## At5g17000, 2-alkenal reductase [NAD(P)(+)] in Arabidopsis thaliana [AT5G17000]

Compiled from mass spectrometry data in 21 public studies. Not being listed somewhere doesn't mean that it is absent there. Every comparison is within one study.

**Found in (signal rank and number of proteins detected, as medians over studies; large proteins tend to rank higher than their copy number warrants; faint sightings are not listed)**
* seedling [rank 1700 of 5000 (8 studies, middle half 1400 to 2500)]
* leaf [rank 1400 of 3200 (2 studies, 870 to 1800)]
* seedling (Arabidopsis thaliana with Actinacidiphila bryophytorum) [rank 1200 of 2400 (1 study)]
* seedling (Arabidopsis thaliana with Actinacidiphila cocklensis) [rank 1300 of 2400 (1 study)]
* seed [rank 2700 of 7800 (1 study)]
* root [rank 2700 of 7100 (4 studies, 1500 to 3400)]
* leaf epidermis [rank 2100 of 3700 (1 study)]
* leaf epidermis (Arabidopsis thaliana with Fusarium graminearum) [rank 2100 of 3600 (1 study)]
* whole plant [rank 2600 of 4800 (4 studies, 2000 to 5800)]

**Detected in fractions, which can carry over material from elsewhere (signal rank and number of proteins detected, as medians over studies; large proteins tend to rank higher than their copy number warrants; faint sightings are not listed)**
* cell suspension culture, soluble fraction [rank 350 of 6000 (1 study)]

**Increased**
* seeds of Arabidopsis thaliana accession Cvi-0 vs seeds of Arabidopsis thaliana accession Col-0; Cvi-0 vs Col-0, imbibed seeds, monosomal fraction: 2.6x (n=3)
* seedlings of Arabidopsis thaliana Col-0; 150 mM NaCl for 2 days vs untreated, in Col-0: 1.8x (n=3)
* whole Arabidopsis thaliana plants; var1-1 mutant vs wild type, under cold stress at 12 °C: 2.7x (n=3)
* Arabidopsis thaliana Col-0 plants; nitrogen starvation vs control with nitrogen: 2.8x (n=4)
* Arabidopsis thaliana plants; nitrogen starvation vs control with nitrogen, in atg5 knockout: 2.7x (n=4)
* Arabidopsis thaliana plants; carbon starvation vs control with carbon, in atg7 knockout: 1.6x (n=4)
* Arabidopsis thaliana plants; nitrogen starvation vs control with nitrogen, in atg7 knockout: 2.7x (n=4); this study has 2 more such comparisons

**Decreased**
* roots of 11-day-old Arabidopsis thaliana seedlings; 10 mM KNO3 vs 1 mM KNO3, in anac mutant: 1.9x (n=3)
* axenic Arabidopsis thaliana seedlings grown in vitro for 24 days; chs5 mutant vs Col-0 wild type, both mock-inoculated: 1.7x (n=3)